**Cavia porcellus LGALS1 (Galectin) [A0A286XYN3]**

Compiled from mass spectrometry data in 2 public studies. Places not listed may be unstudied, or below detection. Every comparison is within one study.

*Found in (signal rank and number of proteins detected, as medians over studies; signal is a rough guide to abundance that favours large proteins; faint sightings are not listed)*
- sclera | #130 of 6100 (1 study)
- choroid | #330 of 6700 (1 study)
- cochlea | #170 of 1300 (1 study)
- retina | #960 of 6600 (1 study)